## Drosophila melanogaster Dmel\CG1265, Solute carrier family 66 member 3

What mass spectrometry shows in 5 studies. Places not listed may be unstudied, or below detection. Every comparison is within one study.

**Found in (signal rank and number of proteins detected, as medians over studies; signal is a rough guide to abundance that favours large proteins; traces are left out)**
  midgut | rank 1600 of 2400 (1 study)
  S2R+ cells | rank 2400 of 4200 (1 study)
  prepupa | rank 4500 of 6900 (1 study)

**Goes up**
  POLγ exonuclease-deficient mtDNA mutator vs tamas wild-type control — fat body of third instar Drosophila melanogaster larvae — 2.6x (n=4)

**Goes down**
  P. entomophila infection (16 h) vs uninfected — dissected guts of adult female Drosophila melanogaster — 1.6x (n=5)
  Fl(2)d knockdown vs lacZ control knockdown — Drosophila S2R+ cells — 1.6x (n=4)